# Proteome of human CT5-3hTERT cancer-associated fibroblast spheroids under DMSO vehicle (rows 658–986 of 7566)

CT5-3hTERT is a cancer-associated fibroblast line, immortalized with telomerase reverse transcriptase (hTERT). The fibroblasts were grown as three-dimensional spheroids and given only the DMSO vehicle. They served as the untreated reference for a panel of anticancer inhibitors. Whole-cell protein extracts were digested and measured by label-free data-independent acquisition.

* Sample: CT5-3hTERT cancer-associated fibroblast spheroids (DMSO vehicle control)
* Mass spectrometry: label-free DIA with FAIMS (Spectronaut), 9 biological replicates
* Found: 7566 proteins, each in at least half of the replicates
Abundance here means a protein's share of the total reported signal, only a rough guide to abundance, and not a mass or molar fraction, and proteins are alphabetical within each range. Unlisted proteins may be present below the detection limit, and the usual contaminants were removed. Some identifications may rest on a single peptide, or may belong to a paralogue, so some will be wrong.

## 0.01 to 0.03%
* AARS1
* ABCC4
* ABCE1
* ACAD9
* ACOT9
* ACP2
* ACTA2
* ADH1B
* AHSA1
* AKR1A1
* ALAD
* ALCAM
* ALDH6A1
* ALDH7A1
* AMPD2
* ANKHD1
* AP1M1
* AP2B1
* AP2S1
* AP3B1
* API5
* ARF6
* ARHGDIA
* ARSA
* ATAD3A
* ATL3
* ATP2B1
* ATP5F1D
* ATP5MJ
* ATP5PD
* ATP6AP1
* ATP6V1B2
* ATP6V1C1
* ATP6V1E1
* BDH2
* BTF3L4
* C1QBP
* CA1
* CAD
* CAMK2D
* CAPRIN1
* CAT
* CBX3
* CCAR1
* CCAR2
* CD59
* CDC37
* CDC42
* CHCHD3
* CHMP4B
* CNDP2
* CNP
* COTL1
* CPNE1
* CRTAP
* CRYAB
* CSDE1
* CSNK2A1
* CSPG4
* CTNNA1
* CTNNB1
* CTSA
* CYC1
* CYFIP1
* DDX21
* DDX6
* DKC1
* DLAT
* DNAJA1
* DNM1L
* DNM2
* DPM1
* EFTUD2
* EHD1
* EIF2S1
* EIF2S2
* EIF3B
* EIF3C
* EIF3F
* EIF3G
* EIF3I
* EIF3L
* EIF4G3
* EIF5
* ENAH
* ENO2
* ERAP1
* ESD
* ESYT2
* ETF1
* FAF2
* FAM120A
* FARSA
* FARSB
* FDXR
* FERMT2
* FH
* FKBP10
* FKBP3
* FMR1
* FUBP3
* FXR1
* GAA
* GART
* GAS2L2
* GET3
* GFPT1
* GFPT2
* GLB1
* GLO1
* GLOD4
* GMPS
* GNPDA1
* GRHPR
* GSPT1
* GSTM3
* H1-2
* H2AZ1/H2AZ2
* HARS1
* HDAC2
* HEBP1
* HEXA
* HINT1
* HPRT1
* HSPA4
* IARS2
* IDH3B
* IDH3G
* IGF2BP2
* IGFBP5
* IGFBP7
* IKBKB
* IMPA1
* IPO7
* ITGA1
* ITGAV
* KARS1
* KLC1
* KTN1
* KYNU
* LAMB1
* LAMP2
* LANCL1
* LBR
* LIMCH1
* LRRC47
* LRRK1
* LTA4H
* MACF1
* MAP2K1
* MAPK1
* MCTS1
* ME2
* MED17
* MFGE8
* MMP14
* MYADM
* MYDGF
* NAA15
* NACA
* NAT10
* NCLN
* NCSTN
* NDUFA6
* NDUFA9
* NDUFB10
* NDUFB3
* NDUFC2
* NDUFS2
* NDUFS7
* NEU1
* NIBAN2
* NOMO1
* NRP1
* NSF
* NUCKS1
* NUDT21
* NUMA1
* PAFAH1B2
* PAICS
* PAK2
* PALLD
* PBXIP1
* PC
* PCMT1
* PDCD6
* PDCD6IP
* PDHA1
* PDLIM5
* PGAM5
* PGLS
* PGM2L1
* PHGDH
* PITRM1
* PLA2G4A
* PLBD2
* PLOD2
* PNP
* PPA2
* PPP2R1A
* PPP3CA
* PRCP
* PRKACB
* PRKAR1A
* PRKAR2B
* PRKG1
* PROCR
* PRPF19
* PRPF8
* PSMA5
* PSMB1
* PSMB5
* PSMB7
* PSMC4
* PSMD1
* PSMD11
* PSMD13
* PSMD6
* PTPN1
* PUF60
* PYGL
* QARS1
* RAB11B
* RAB18
* RAB23
* RAB6A
* RAD23B
* RALB
* RANGAP1
* RBBP4
* RBM14
* RBM3
* RCN1
* RECQL
* RER1
* REXO1
* REXO2
* RFTN1
* RNPS1
* RO60
* RPL30
* RPL32
* RPL5
* RPS17
* RPS23
* RPS24
* RPS29
* RRAS2
* RSL1D1
* RSU1
* RUVBL1
* RUVBL2
* S100A10
* SAE1
* SAFB
* SAMHD1
* SAMM50
* SCPEP1
* SEC11A
* SEC13
* SEC23IP
* SEC24D
* SERPINB1
* SERPINB6
* SERPINH1
* SF1
* SF3B1
* SF3B3
* SFXN1
* SIAE
* SLC25A12
* SLC25A24
* SLC25A5
* SLIRP
* SMTN
* SNRNP200
* SNRNP70
* SNRPA1
* SNRPGP15/SNRPG
* SNX12
* SRP68
* SRRM2
* SRRT
* SSR4
* ST13
* STING1
* STRAP
* SUCLG2
* SUMO1
* SUPT4H1
* SYNE1
* TFG
* TFRC
* TIA1
* TIMP1
* TMED9
* TMEM109
* TMTC3
* TMX1
* TMX3
* TNPO1
* TOMM70
* TOR1AIP1
* TPM4
* TRA2B
* TRAP1
* TRIM25
* TTLL12
* TWF1
* U2AF1
* U2AF2
* UBE2I
* UBLCP1
* UGGT1
* UGP2
* UPF1
* UQCR10
* UQCRB
* UQCRC2
* UQCRFS1
* USO1
* USP14
* VPS26A
* XPNPEP1
* YIPF5
* YWHAH
* YWHAQ
* ZMPSTE24
* ZYX